== Uncharacterized protein (LOC100855540), Canis lupus ==

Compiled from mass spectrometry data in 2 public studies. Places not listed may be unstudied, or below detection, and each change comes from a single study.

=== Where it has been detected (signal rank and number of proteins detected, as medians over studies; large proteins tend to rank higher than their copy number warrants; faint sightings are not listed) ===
  mammary tumor; no. 70 of 2000 (1 study)

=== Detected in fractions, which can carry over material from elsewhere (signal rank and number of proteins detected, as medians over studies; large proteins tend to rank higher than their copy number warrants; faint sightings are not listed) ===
  cecum, mucus; no. 8 of 2700 (1 study)
  proximal colon, mucus; no. 10 of 3200 (1 study)
  distal colon, mucus; no. 11 of 3600 (1 study)
  duodenum, mucus; no. 33 of 3300 (1 study)
  jejunum, mucus; no. 100 of 3500 (1 study)
  ileum, mucus; no. 110 of 3100 (1 study)